## Rasl2-9, GTP-binding nuclear protein Ran, testis-specific isoform in Mus musculus

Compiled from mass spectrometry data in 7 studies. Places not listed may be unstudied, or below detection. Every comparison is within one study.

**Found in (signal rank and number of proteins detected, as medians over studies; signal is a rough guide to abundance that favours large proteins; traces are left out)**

- granulosa cells  rank 80 of 3200 (1 study)
- testis  rank 1800 of 6400 (2 studies, 830 to 2800)
- colon (Mus musculus with Citrobacter rodentium)  rank 1600 of 4700 (1 study)
- tendon  rank 1400 of 2300 (1 study)
- round spermatids  rank 2600 of 7000 (1 study)

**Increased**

- HCC recurrence vs no recurrence, in distant normal liver tissue of mice with hepatocellular carcinoma: 1.8-fold (n=7)
- early diplotene vs late pachytene spermatocytes, in sorted male germ cells from mouse testis: 1.7-fold (n=3)